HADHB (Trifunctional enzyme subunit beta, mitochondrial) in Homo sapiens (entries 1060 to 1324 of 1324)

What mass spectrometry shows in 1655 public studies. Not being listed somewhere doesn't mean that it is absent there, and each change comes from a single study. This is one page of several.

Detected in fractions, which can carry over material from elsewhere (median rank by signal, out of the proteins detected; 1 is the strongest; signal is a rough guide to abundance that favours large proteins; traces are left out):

lung, soluble fraction — #540 of 2300 (1 study)
neuroblastoma xenograft, plasma membrane — #740 of 4300 (1 study)
BEAS-2B cells, nucleus — #690 of 3600 (1 study)
SUP-B15 cells, cell surface — #560 of 2300 (1 study)
nasal epithelial cells, mucus — #770 of 4000 (1 study)
vascular smooth muscle cells, extracellular vesicles — #760 of 3900 (1 study)
K562 cells, lysosomes — #760 of 3700 (1 study)
SH-SY5Y cells, plasma membrane — #860 of 4600 (1 study)
myoblasts, membranes — #690 of 3000 (1 study)
LNCaP cells, extracellular vesicles — #810 of 3800 (1 study)
HEK293T cells, microsomes — #1000 of 6400 (1 study)
T128 cells, cell surface — #700 of 2800 (1 study)
fetal cortex cerebroids, soluble ECM fraction — #720 of 2800 (1 study)
MRC-5 cells, membranes — #720 of 2800 (1 study)
retina, lysis buffer extract — #920 of 4400 (1 study)
PNT2 cells, membranes — #760 of 3000 (1 study)
Huh7 cells, nucleus — #920 of 4200 (1 study)
K562 cells, lysosomal insoluble fraction — #880 of 3600 (1 study)
16HBE14o- cells, microvesicles (Homo sapiens with Mycobacteroides abscessus) — #1000 of 4500 (1 study)
HEK293F cells, cytoplasm — #1100 of 5700 (1 study)
NGP cells, plasma membrane — #1100 of 5500 (1 study)
KE-37 cells, centrosomes — #840 of 3000 (1 study)
KBM-7 cells, chromatin — #930 of 3200 (1 study)
IMR-5 cells, plasma membrane — #1100 of 4500 (1 study)
A549 cells, late endosomes (Homo sapiens with Influenza A virus) — #1600 of 7200 (1 study)
IMR-90 cells, soluble fraction — #1700 of 7100 (1 study)
HBEC34-KT cells, culture medium — #1500 of 5000 (1 study)
A549 cells, early endosomes (Homo sapiens with Influenza A virus) — #2100 of 7400 (1 study)

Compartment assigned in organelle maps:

mitochondrion — U2OS cells, NCI-H1975 cells, NCI-H2009 cells, Flp-In 293 cells, MRC-5 cells, fibroblasts, HFFF2 cells, liver, HEK293 cells, SGBS adipocytes, THP-1 cells, iPSC-CMs, A549 cells

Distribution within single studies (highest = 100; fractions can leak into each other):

SK-BR-3 cells 100, HCC1569 cells 78, MCF7 cells 78, HCC70 cells 74, down to BT-549 cells 49
HCC2157 cells 100, SUM185PE cells 56, HCC1937 cells 44, MDA-MB-468 cells 43, down to BT-549 cells 32
hepatocytes 100, Kupffer cells 23, hepatic stellate cells 6, liver sinusoidal endothelial cells 4
foreskin fibroblasts 100, embryoid bodies 44, induced pluripotent stem cells 40
RKO cells 100, HT-29 cells 66, induced pluripotent stem cells 43
KOPN-8 cells cell surface 100, RS4;11 cells cell surface 88, BEL-1 cells cell surface 85, EBV B lymphoblastoid cells cell surface 71, down to SUP-B15 cells cell surface 19
HL-60 cells 100, MM1 cells 80, ML-2 cells 69, NB4 cells 67, down to UT-7 cells 16
SK-MEL-3 cells 100, G-361 cells 82, SK-MEL-1 cells 53, SH-4 cells 52, down to A375 cells 33
MHH-CALL-4 cells 100, COG-LL-355h cells 97, Kasumi-10 cells 95, TALL-104 cells 93, down to MOLT-4 cells 42
SU.86.86 cells 100, TT cells 88, KYSE-270 cells 87, COR-L24 cells 29
foreskin fibroblasts 100, 2102Ep cells 47, embryonic stem cells 24
Caco-2 cells membranes 100, SK-BR-3 cells membranes 81, PNT2 cells membranes 34
NUGC cells 100, HFE cells 55, MKN cells 36
HUVEC 100, iPSC-derived endothelial cells 97, induced pluripotent stem cells 36
fractions of trophectoderm stem cells: nanovesicles 100, whole 40, extracellular vesicles 5
adipocytes 100, white adipose tissue 42, stromal vascular fraction 35
U2OS cells 100, RPE1 cells 65, HEK293T cells 43, HCT116 cells 27
HepG2 cells 100, PLC/PRF/5 cells 69, SNU-182 cells 55, SNU-387 cells 47, down to Hep3B cells 23
K562 cells 100, NCI-H2030 cells 98, MCF7 cells 80, A431 cells 73, down to NCI-H1975 cells 48
HepG2 cells 100, PLC/PRF/5 cells 69, SNU-182 cells 55, HuH-1 cells 47, down to Hep3B cells 23
astrocytes 100, GIN8 cells 69, GIN28 cells 58, GIN31 cells 45
astrocytes membranes 100, GIN8 cells membranes 67, GIN28 cells membranes 61, GIN31 cells membranes 38
PANC-1 cells 100, PANC-1 and stellate cell co-culture 86, pancreatic stellate cells 4
PANC-1 cells 100, PANC-1 and stellate cell co-culture 79, pancreatic stellate cells 49
KURAMOCHI cells 100, SK-OV-3 cells 93, OVSAHO cells 78, CaOV3 cells 78, down to JHOC-5 cells 45
bone marrow reticulocytes 100
gastric tumor tissue 100, gastric tumor stroma 53, gastric tumor tissue immune cells 43
MCF10A cells 100, BT-549 cells 17, MDA-MB-231 cells 13
terminal ileum 100, proximal colon 37, distal colon 32
fractions of HEK293T cells: whole 100, REEP5-positive ER membrane vesicles 59, microsomes 45
fractions of HEK293T cells: whole 100, SEC61b-positive ER membrane vesicles 49, microsomes 44
fractions of MDA-MB-231 cells: motile vesicles 100, blebbisomes 73, large extracellular vesicles 11, small extracellular vesicles 2

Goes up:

6 Gy irradiation (48 h) vs untreated, in PBRM1 knockout cells — human 1BR3-hTERT immortalized fibroblasts — 1.4× (n=2)
actinomycin D + nutlin-3a vs untreated — human A549 lung carcinoma cells (lysate) — 1.6× (n=3)
osteogenic induction for 14 days vs growth medium (day 0), mock control cells — human ASC/TERT1 adipose-derived mesenchymal stem cells carrying an empty vector — 1.6× (n=3)
adipogenic differentiation (14 days) vs undifferentiated — human bone marrow-derived mesenchymal stromal cells expanded in culture — 2.4× (n=5)
cortical organoids (IDMA medium) vs undifferentiated iPSCs — 10-week cortical organoids differentiated from human induced pluripotent stem cells vs human induced pluripotent stem cells (UCLiOO017-A-1 line) — 1.9× (n=3)
cortical organoids (BrainPhys medium) vs undifferentiated iPSCs — 10-week cortical organoids differentiated from human induced pluripotent stem cells vs human induced pluripotent stem cells (UCLiOO017-A-1 line) — 2.5× (n=3)
conversion into adipocyte-like cells vs non-converted fibroblasts — normal human dermal fibroblasts cultured in vitro — 2× (n=6)
30 days of differentiation vs undifferentiated stem cells — human neocortex-derived neuroepithelial stem cell cultures — 2.7× (n=3)
60 days of differentiation vs undifferentiated stem cells — human neocortex-derived neuroepithelial stem cell cultures — 4.2× (n=3)
90 days of differentiation vs undifferentiated stem cells — human neocortex-derived neuroepithelial stem cell cultures — 4.7× (n=3)
120 days of differentiation vs undifferentiated stem cells — human neocortex-derived neuroepithelial stem cell cultures — 5× (n=2)
rosiglitazone vs solvent control — adipocytes differentiated in culture from stromal vascular fraction cells of human subcutaneous adipose tissue — 7.3× (n=7)
invasive carcinoma vs FOXJ1-negative epithelium — laser-microdissected epithelial cells from human fallopian tube lesions and high-grade serous carcinoma — 1.5× (n=6)
YRDC knockdown vs control knockdown, both in high threonine medium — human GSC456 glioblastoma stem cells — 1.3× (n=4)
filaggrin shRNA knockdown vs scrambled shRNA control — human HaCaT keratinocyte cells transduced with lentiviral shRNA — 1.5× (n=4)
gefitinib-resistant HCC827/GR vs parental HCC827 — human HCC827 lung adenocarcinoma cells — 2.5× (n=3)
MRPS27 knockout vs wild type — human HEK293 cells — 1.6× (n=4)
MRPS31 knockout vs wild type — human HEK293 cells — 2× (n=4)
MG132 vs DMSO in cysteine-free medium — human HEK293T cells — 1.5× (n=4)
day 12 of hepatogenic differentiation vs day 0 undifferentiated — human induced pluripotent stem cells undergoing hepatogenic differentiation — 2× (n=4)
day 12 of HC3X differentiation vs day 0 undifferentiated — human induced pluripotent stem cells undergoing hepatogenic differentiation — 4.3× (n=4)
day 20 of HC3X differentiation vs day 0 undifferentiated — human induced pluripotent stem cells undergoing hepatogenic differentiation — 5.9× (n=4)
elafibranor (5x Cmax, 7 days) vs DMSO vehicle — 3D spheroids of primary human hepatocytes — 1.7× (n=5)
venetoclax-azacitidine resistant subline vs parental — human HL-60 acute myeloid leukemia cells — 1.7× (n=4)
PHD2 and GSTP1 double knockout vs control — human HT29 colorectal cancer cells — 1.9× (n=3)
ionizing radiation-induced senescence vs proliferating cells — human hTERT RPE-1 retinal pigment epithelial cells — 1.7× (n=4)
MERS-CoV infection (24 h) vs mock — human Huh7 hepatoma cells — 1.3× (n=3)
day 7 vs day 0 of differentiation — human imBMEP-A immortalized bone marrow erythroid progenitor cells — 2× (n=8)
induced hepatocytes vs iPSCs, both control — induced hepatocytes differentiated from human iPSCs in culture vs human induced pluripotent stem cells — 2.3× (n=5)
day 4 vs day 0 of neuronal differentiation — H9 human embryonic stem cells differentiating into induced neurons by NGN2 induction — 1.5× (n=2)
day 6 vs day 0 of neuronal differentiation — H9 human embryonic stem cells differentiating into induced neurons by NGN2 induction — 1.5× (n=2)
day 8 vs day 0 of neuronal differentiation — H9 human embryonic stem cells differentiating into induced neurons by NGN2 induction — 1.5× (n=2)
day 10 vs day 0 of neuronal differentiation — H9 human embryonic stem cells differentiating into induced neurons by NGN2 induction — 1.4× (n=2)
day 12 vs day 0 of neuronal differentiation — H9 human embryonic stem cells differentiating into induced neurons by NGN2 induction — 1.4× (n=2)
day 7 of neuronal induction vs undifferentiated iPSCs — human iPSC-derived cells carrying doxycycline-inducible NGN2, cultured feeder-free — 1.7× (n=3)
day 14 of neuronal induction vs undifferentiated iPSCs — human iPSC-derived cells carrying doxycycline-inducible NGN2, cultured feeder-free — 1.9× (n=3)
day 60 vs day 5 of maturation, wild type — human iPSC-derived cardiomyocytes — 8.9× (n=3)
day 60 vs day 5 of maturation, cTnC D65A mutant — human iPSC-derived cardiomyocytes — 4.8× (n=3)
iPSC-derived endothelial cells (day 21) vs undifferentiated iPSCs — human iPSC-derived endothelial cells vs human induced pluripotent stem cells — 2.8× (n=3)
day 17 of differentiation vs day 0 — human induced pluripotent stem cells differentiated into keratinocytes in culture — 3.1× (n=5)
day 7 of neuronal differentiation vs undifferentiated iPSCs — human KOLF2.1J iPSCs differentiated into neurons in culture — 2.4× (n=5)
day 10 of neuronal differentiation vs undifferentiated iPSCs — human KOLF2.1J iPSCs differentiated into neurons in culture — 1.8× (n=5)
day 14 of neuronal differentiation vs undifferentiated iPSCs — human KOLF2.1J iPSCs differentiated into neurons in culture — 1.7× (n=5)
day 21 of neuronal differentiation vs undifferentiated iPSCs — human KOLF2.1J iPSCs differentiated into neurons in culture — 1.7× (n=5)
day 5 vs day 0 of doxycycline-induced NGN3 differentiation — human NGN3-inducible iPSC-derived neurons (NGN3m line) differentiated in culture — 1.7× (n=3)
day 5 vs day 3 of doxycycline-induced NGN3 differentiation — human NGN3-inducible iPSC-derived neurons (NGN3m line) differentiated in culture — 1.6× (n=3)
day 13 of differentiation vs day 0 iPSCs — human Ff-I01 iPSCs differentiated into hepatocyte-like cells in 2D culture — 1.9× (n=3)
day 17 of differentiation vs day 0 iPSCs — human Ff-I01 iPSCs differentiated into hepatocyte-like cells in 2D culture — 5.1× (n=2)
day 21 of differentiation vs day 0 iPSCs — human Ff-I01 iPSCs differentiated into hepatocyte-like cells in 2D culture — 4.4× (n=3)
basal-out suspension culture vs Matrigel culture, both in differentiation medium for 6 days — human jejunal enteroids derived from adult stem cells — 1.7× (n=4)
apical-out suspension culture vs Matrigel culture, both in differentiation medium for 6 days — human jejunal enteroids derived from adult stem cells — 3.1× (n=4)
PMA vs untreated, in SNORD127-inactivated cells — human K562 cells with SNORD127 gene inactivated — 1.7× (n=3)
PMA vs untreated, in SNORD98-inactivated cells — human K562 cells with SNORD98 gene inactivated — 1.6× (n=4)
PMA vs untreated, in SNORD91A-inactivated cells — human K562 cells with SNORD91A gene inactivated — 1.9× (n=4)
differentiation day 1 (24 h) vs proliferating myoblasts (day -1) — immortalized human KM155C25 skeletal muscle satellite cells — 1.3× (n=3)
differentiation day 2 (48 h) vs proliferating myoblasts (day -1) — immortalized human KM155C25 skeletal muscle satellite cells — 1.4× (n=3)
differentiation day 3 (72 h) vs proliferating myoblasts (day -1) — immortalized human KM155C25 skeletal muscle satellite cells — 1.5× (n=3)
differentiation day 4 (96 h) vs proliferating myoblasts (day -1) — immortalized human KM155C25 skeletal muscle satellite cells — 1.6× (n=3)
hepatocellular carcinoma vs intrahepatic cholangiocarcinoma on normal liver — fresh-frozen tumour tissue from patients with liver or bile duct cancers — 1.7× (n=6)
apalutamide-resistant vs parental — human LNCaP prostate cancer cells grown as 3D organoids in matrix — 1.6× (n=4)
day 15 of differentiation vs day 0, wild type — human LUHMES cells differentiated towards neurons in culture — 1.5× (n=3)
M2 macrophages vs monocytes — monocyte-derived myeloid cells from healthy human blood donors vs monocytes from healthy human blood donors — 1.5× (n=3)
palbociclib (7 days) vs DMSO, in serum-containing medium — human MDA-MB-231 breast cancer cells — 2.5× (n=2)
palbociclib (7 days) vs DMSO, serum-free medium for the last 24 h — human MDA-MB-231 breast cancer cells — 2.4× (n=3)
radioresistant vs parental (radiosensitive) — human MDA-MB-231 triple-negative breast cancer cells — 1.7× (n=3)
TA shRNA knockdown vs wild type (10 days) — human MKL-1 Merkel cell carcinoma cells — 1.7× (n=3)
E14 (1 µM, 18 h) vs DMSO — human MM.1S multiple myeloma cells — 1.9× (n=4)
100 nM crenolanib vs DMSO control — human MOLM-14 acute myeloid leukemia cells — 1.3× (n=3)
crenolanib plus HPI-1 combination vs DMSO control — human MOLM-14 acute myeloid leukemia cells — 1.4× (n=3)
interleukin-4 (M2a polarisation) vs M-CSF-only control — surface proteins of human monocyte-derived macrophages differentiated in culture from CD14+ blood monocytes — 2.9× (n=2)
day 10 vs day 1 of differentiation, without IGF1 — primary human myotubes differentiated in culture from skeletal muscle myoblasts in serum-free medium — 2× (n=4)
day 10 vs day 1 of differentiation, with IGF1 — primary human myotubes differentiated in culture from skeletal muscle myoblasts in serum-free medium — 2.7× (n=4)
ALKAL2 with lorlatinib vs ALKAL2 alone, 24 h — human NB1 neuroblastoma cells — 1.3× (n=2)
doxycycline-induced CDS2 knockout vs DMSO vehicle — human OMM2.5 uveal melanoma cells expressing Cas9 with a doxycycline-inducible CDS2 sgRNA — 1.4× (n=3)
RMC-7977 (168 h) vs DMSO — human PANC-1 pancreatic cancer cells — 1.7× (n=3)
day 59 duct-like organoids vs day 13 pancreatic progenitors — pancreatic cells differentiated in vitro from human embryonic stem cell line HUES8 — 2.2× (n=3)
500 nM brequinar (7 days) vs DMSO — human PaTu-8902 pancreatic cancer cells — 1.6× (n=3)
5 uM brequinar (7 days) vs DMSO — human PaTu-8902 pancreatic cancer cells — 1.6× (n=3)
5 uM brequinar (24 h) vs DMSO — human PaTu-8988T pancreatic cancer cells — 1.4× (n=3)
castration-resistant LNCaP-AI vs hormone-naive LNCaP tumours — orthotopic tumours from human LNCaP prostate cancer cells grown in the prostate of male nude mice — 2.2× (n=3)
day 8 vs day 0 of neuronal induction, 2D culture — human ReNcell neural stem cells differentiated into neurons — 1.7× (n=2)
day 18 vs day 0 of neuronal induction, 2D culture — human ReNcell neural stem cells differentiated into neurons — 2.2× (n=2)
day 3 vs day 0 of neuronal induction, 3D culture — human ReNcell neural stem cells differentiated into neurons — 1.6× (n=2)
day 8 vs day 0 of neuronal induction, 3D culture — human ReNcell neural stem cells differentiated into neurons — 1.8× (n=2)
day 18 vs day 0 of neuronal induction, 3D culture — human ReNcell neural stem cells differentiated into neurons — 2× (n=2)
palbociclib 6 days vs 2 days — human RPE1 cells arrested in G1 with palbociclib — 1.4× (n=3)
formic acid vs water resuspension of the pellet — proteinase K-resistant amyloid-enriched pellet from human RT4 bladder cancer cells — 3× (n=3)
FT671 vs DMSO, undifferentiated — human SH-SY5Y neuroblastoma cells — 1.5× (n=3)
retinoic acid in 10% FBS for 6 days vs undifferentiated — human SH-SY5Y neuroblastoma cells — 2.5× (n=3)
retinoic acid then retinoic acid plus TPA in 10% FBS for 6 days vs undifferentiated — human SH-SY5Y neuroblastoma cells — 2.1× (n=3)
retinoic acid in 3% FBS for 6 days vs undifferentiated — human SH-SY5Y neuroblastoma cells — 2× (n=3)
retinoic acid then retinoic acid plus TPA in 3% FBS for 6 days vs undifferentiated — human SH-SY5Y neuroblastoma cells — 1.5× (n=3)
differentiation for 10 days vs undifferentiated, wild type — human SH-SY5Y neuroblastoma cells — 2× (n=3)
FB23-2 (8 µM, 24 h) vs DMSO — patient-derived SU-DIPGXIII diffuse midline glioma cells — 1.7× (n=3)
MZ1-resistant vs parental — human SUM159 breast cancer cells — 1.6× (n=4)
oxaliplatin vs untreated, both with OGT knockdown — human SW620 colorectal cancer cells — 1.7× (n=3)
semantic dementia vs non-demented controls — laser-microdissected grey matter of temporal cortex from human post-mortem brain — 1.6× (n=22)
MVA infection (12 h) vs mock-infected (12 h) — PMA-differentiated human THP-1 macrophages — 1.4× (n=2)
MVA infection with cytosine arabinoside (12 h) vs mock-infected (12 h) — PMA-differentiated human THP-1 macrophages — 1.4× (n=2)
PMA-differentiated M0 macrophages vs undifferentiated THP-1 monocytes — PMA-differentiated human THP-1 macrophages vs human THP-1 cells — 1.9× (n=3)
2% DMSO vs N2B27 medium without DMSO — human naive pluripotent stem cells differentiated in 2D culture toward trophectoderm — 1.7×
DON vs untreated — human U937 promonocytic cells — 1.3× (n=3)
DON plus prostratin vs untreated — human U937 promonocytic cells — 1.3× (n=3)
TBXT-inhibiting DARPin D4 vs control DARPin E3_5, both with non-targeting sgRNA — human UM-Chor1 chordoma cells expressing Cas9 — 1.5× (n=3)
TA shRNA knockdown vs no knockdown, both with doxycycline for 9 days — human WaGa Merkel cell carcinoma cells — 1.6× (n=3)

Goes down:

22Rv1 prostate cancer cells vs benign RWPE-1 cells, both in MEM — human 22Rv1 prostate cancer cells vs human RWPE-1 benign prostate epithelial cells — 1.9× (n=3)
ulcerative colitis affected area vs control — ascending colon biopsies from pediatric patients — 1.7× (n=30)
EBV infection (2 days) vs uninfected — primary B cells isolated from human peripheral blood and cultured — 1.5× (n=3)
EBV infection (4 days) vs uninfected — primary B cells isolated from human peripheral blood and cultured — 1.7× (n=3)
EBV infection (7 days) vs uninfected — primary B cells isolated from human peripheral blood and cultured — 1.5× (n=3)
EBV infection (14 days) vs uninfected — primary B cells isolated from human peripheral blood and cultured — 1.4× (n=3)
EBV infection (28 days) vs uninfected — primary B cells isolated from human peripheral blood and cultured — 1.3× (n=3)
BT-549 triple-negative breast cancer cells vs non-tumorigenic MCF-10A cells — human BT-549 breast cancer cells vs human MCF-10A breast epithelial cells — 5.8× (n=9)
RS-35d (20 µM, 24 h) vs DMSO vehicle — human BxPC-3 pancreatic ductal adenocarcinoma cells — 2.2× (n=3)
3D culture vs 2D culture — human C3A hepatocellular carcinoma cells — 1.7× (n=3)
day 70 vs day 0 of differentiation — human cerebral organoids derived from stem cells — 1.5× (n=4)
colon tumour vs non-tumour mucosa — extracellular vesicles isolated from the interstitium of human colon tissue — 1.8× (n=10)
colorectal cancer tumor vs adjacent normal tissue — colon tissue from colorectal cancer patients — 1.5× (n=45)
colorectal cancer vs adenoma — colorectal carcinoma tissue vs colorectal adenoma tissue — 1.7× (n=30)
GC7 vs untreated — human DU145 prostate cancer cells — 2.9× (n=3)
UVA irradiation (7 days) vs unirradiated — primary normal human epidermal keratinocytes (NHEK) expanded in culture — 1.7× (n=3)
heat shock vs control — crude chromatin fraction of human HEK293 cells — 1.8× (n=3)
heat shock followed by recovery vs control — crude chromatin fraction of human HEK293 cells — 1.7× (n=3)
GTPBP8 knockout vs wild type — mitochondria isolated from human HEK293 cells — 1.7× (n=3)
LYSET knockout vs wild type — lysosomes purified from human HEK293T cells — 1.6× (n=3)
HNF4A DNA-binding domain deletion vs wild type, at day 16 — immature hepatocytes (day 16 of differentiation) derived from human embryonic stem cells — 1.7× (n=4)
25 µM mitragynine (24 h) vs DMSO vehicle — human HT-29 colorectal adenocarcinoma cells — 1.7× (n=5)
50 µM mitragynine (24 h) vs DMSO vehicle — human HT-29 colorectal adenocarcinoma cells — 1.8× (n=5)
ulcer edge vs paired non-involved tissue — ileal biopsies from patients with Crohn's disease — 1.5× (n=8)
hydrogen peroxide (2 h, lysed 24 h later) vs untreated — proliferative early-passage human IMR90 lung fibroblasts — 1.7× (n=3)
iPSC 201B7 vs parental dermal fibroblasts — human induced pluripotent stem cells 201B7 vs human dermal fibroblasts HDF1388 in culture — 2.8× (n=3)
Crohn's disease vs healthy control — intestinal biopsies (ileum or colon) from newly diagnosed, treatment-naive patients and healthy controls — 1.9× (n=67)
chronic BRAF-inhibitor resistant vs parental, both DMSO-treated — human K029A melanoma cells — 3.5× (n=3)
heat shock (0 h recovery) vs mock shock — NP-40-soluble proteins of human K562 cells — 1.3× (n=3)
heat shock (1 h recovery) vs mock shock — NP-40-soluble proteins of human K562 cells — 1.4× (n=3)
heat shock (2 h recovery) vs mock shock — NP-40-soluble proteins of human K562 cells — 1.4× (n=3)
heat shock (3 h recovery) vs mock shock — NP-40-soluble proteins of human K562 cells — 1.4× (n=3)
day 34 vs day 22 of differentiation — kidney organoids differentiated from human induced pluripotent stem cells — 1.5× (n=3)
HFrEF with right ventricular dysfunction vs non-failing donor hearts — left ventricular myocardium of human hearts — 1.8× (n=10)
hepatocellular carcinoma tumor vs adjacent non-tumor tissue — liver tissue from patients with hepatocellular carcinoma — 1.8× (n=124)
lymphocyte-rich hepatocellular carcinoma vs adjacent normal tissue — formalin-fixed paraffin-embedded liver tissue from patients with hepatocellular carcinoma — 1.8× (n=13)
severe alcohol-related hepatitis vs healthy liver — RIPA-soluble protein fraction of human liver tissue — 1.6× (n=11)
severe alcohol-related hepatitis vs healthy liver — RIPA-insoluble protein fraction of human liver tissue — 1.6× (n=11)
LNCaP prostate cancer cells vs benign RWPE-1 cells, both in MEM — human LNCaP prostate cancer cells vs human RWPE-1 benign prostate epithelial cells — 1.6× (n=3)
CL1-5 cell line vs CL1-0 cell line — membrane proteins from human lung adenocarcinoma cell lines — 2.8× (n=3)
large cell neuroendocrine carcinoma vs adenocarcinoma — early-stage non-small cell lung cancer tumours — 1.3× (n=10)
long-term estrogen-deprived (LTED) vs parental, both serum-starved and unstimulated — human MCF7 breast cancer cells — 1.6× (n=3)
long-term estrogen-deprived (LTED) cells in their own estrogen-free medium vs parental cells in normal medium — human MCF7 breast cancer cells — 1.5× (n=3)
tamoxifen-resistant (TAMR) cells with 4-hydroxytamoxifen vs parental cells in normal medium — human MCF7 breast cancer cells — 1.6× (n=3)
long-term estrogen deprivation vs parental regular medium — human MCF7 breast cancer cells — 1.5× (n=3)
TR-57 (150 nM, 48 h) vs DMSO vehicle — human MDA-MB-231 triple-negative breast cancer cells — 4.9× (n=11)
MDA-MB-231 triple-negative breast cancer cells vs non-tumorigenic MCF-10A cells — human MDA-MB-231 breast cancer cells vs human MCF-10A breast epithelial cells — 7.3× (n=9)
formalin-fixed paraffin-embedded vs fresh frozen preservation — WHO grade I meningioma tumour tissue from patients — 1.8× (n=8)
pancreatoblastoma vs normal — formalin-fixed paraffin-embedded pancreas tissue from people — 1.7× (n=9)
PC3 prostate cancer cells vs benign RWPE-1 cells, both in MEM — human PC3 prostate cancer cells vs human RWPE-1 benign prostate epithelial cells — 1.9× (n=3)
48 h after enzymatic dissociation vs undissociated monolayer — human induced pluripotent stem cell-derived retinal pigment epithelium monolayers — 1.5× (n=3)
HFrEF with right ventricular dysfunction vs non-failing donor hearts — right ventricular myocardium of human hearts — 1.7× (n=10)
periprosthetic joint infection vs non-infectious arthroplasty failure — sonicate fluid from arthroplasty components removed at revision surgery from people — 2.1× (n=24)
4 days vs 0 min of differentiation — human pluripotent stem cells differentiating into cerebral organoids — 1.3× (n=4)
TNF plus cycloheximide (24 h) vs before treatment — culture supernatant of human THP-1 cells — quantified only in 0 h (n=4)
TNF plus Smac mimetic plus IDN-6556 (3 h) vs untreated — culture supernatant of human U937 cells — 2.7× (n=4)

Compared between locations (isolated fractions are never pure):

embryonal carcinoma cells vs foreskin fibroblasts — Homo sapiens — 2× lower (n=3)
primary adipocytes vs stromal vascular fraction — Homo sapiens — 2.8× higher (n=7)
density fraction 4 (endo-lysosomal-enriched EVs) vs fraction 1 (plasma membrane-enriched EVs) — extracellular vesicles isolated by density gradient from postmortem brain tissue of individuals with Alzheimer's disease — 1.8× higher (n=8)
density fraction 7 (mitochondria-enriched EVs) vs fraction 4 (endo-lysosomal-enriched EVs) — extracellular vesicles isolated by density gradient from postmortem brain tissue of individuals with Alzheimer's disease — 5.4× higher (n=8)
density fraction 8 vs fraction 1 — extracellular vesicles isolated by density gradient from postmortem brain tissue of individuals with Alzheimer's disease — 16× higher (n=5)
membrane/organelle fraction vs cytosol, resting cells — Homo sapiens CD4+ T cells — 4.6× higher (n=3)
cortical plate vs ventricular zone — microdissected layers of human developing neocortex — 2× lower (n=4, technical repeats)
nucleus vs cytoplasm in mock-infected cells — Homo sapiens cultured cells — 3.1× higher (n=4)
embryonic stem cells vs foreskin fibroblasts — Homo sapiens — 4.1× lower (n=3)
fibroblasts vs embryonic stem cells — Homo sapiens — 2.4× higher (n=3)
fibroblasts vs iPSCs — Homo sapiens — 2.5× higher (n=3)
foreskin fibroblasts vs H9 embryonic stem cells — Homo sapiens — 1.6× higher (n=3)
foreskin fibroblasts vs HS980 embryonic stem cells — Homo sapiens — 1.6× higher (n=3)
tumor cell regions vs cancer-associated fibroblast regions — Homo sapiens — 1.9× higher (n=3)
nuclear fraction vs cytoplasmic fraction — Homo sapiens HEK293F cells — 2.2× lower (n=4)
microsomes vs cell lysate — human HEK293T cells expressing cleavable epitope-tagged REEP5 — 2.2× lower (n=3)
microsomes vs cell lysate — human HEK293T cells expressing cleavable epitope-tagged SEC61b — 2.5× lower (n=3)
hepatic stellate cells vs hepatocytes — Homo sapiens — 11× lower (n=3)
HepG2 cells vs PH5CH hepatocytes — Homo sapiens — 4.1× higher (n=3)
HLE cells vs PH5CH hepatocytes — Homo sapiens — 1.6× higher (n=3)
HT-29 cells vs iPSCs — Homo sapiens — 1.5× higher (n=3)
HUVECs vs iPSCs — Homo sapiens — 2.7× higher (n=3)
neurites vs somata, wild-type ZNF804A — Homo sapiens iPSC-derived cortical neurons — 1.6× lower (n=5)
30,000 g pellet vs 10,000 g pellet — extracellular vesicles from conditioned medium of human Jurkat cells — 8.3× lower (n=3)
100,000 g pellet vs 10,000 g pellet — extracellular vesicles from conditioned medium of human Jurkat cells — 35× lower (n=3)
liver sinusoidal endothelial cells vs hepatocytes — Homo sapiens — 22× lower (n=3)
MCF-7 vs HEK293 cells — Homo sapiens — 2.4× higher (n=3)
MoVes vs small EVs — extracellular vesicles from human MDA-MB-231 breast cancer cells — 43× higher (n=3)
monocytes vs CD8+ T cells — Homo sapiens — 1.6× higher (n=4)
stroma vs tumor epithelium — Homo sapiens — 1.9× lower (n=15)
PC3 vs 22RV1 cells, both vehicle controls in full medium — Homo sapiens — 2.2× higher (n=2)
RKO cells vs iPSCs — Homo sapiens — 2.3× higher (n=3)
subacromial bursa vs supraspinatus tendon — Homo sapiens — 2× higher (n=7)
small extracellular vesicles vs cell lysate — human SW480 colorectal cancer cells — quantified only in SW480 lysate (n=3)
small membrane-bound remnants vs cell lysate — human SW480 colorectal cancer cells — quantified only in SW480 lysate (n=3)
small membrane-bound remnants vs cell lysate — human SW620 colorectal cancer cells — quantified only in SW620 lysate (n=3)
fibroblast-like synoviocytes vs mesenchymal stromal cells — Homo sapiens — 1.5× higher (n=5)
extruded nanovesicles vs whole cell lysate — Homo sapiens trophectoderm stem cells — 2.2× higher (n=5)
extracellular vesicles vs whole cell lysate — Homo sapiens trophectoderm stem cells — 6.8× lower (n=6)
type 2 vs type 1 fibres, before training — Homo sapiens — 1.7× lower (n=5)
U-937 cells vs Jurkat cells — Homo sapiens — 2.2× higher (n=3, technical repeats)
white matter vs cortex in control brain — laser-microdissected formalin-fixed post-mortem human brain tissue — 2.2× higher (n=3)

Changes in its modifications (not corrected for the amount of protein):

K332 GlyGly(K) remnant of ubiquitin and ISG15 conjugation (P55084): ISG15 knockdown vs control — lipid droplets isolated from oleic acid-treated, Mycobacterium tuberculosis-infected human THP-1 macrophages — 2.6× lower (n=3)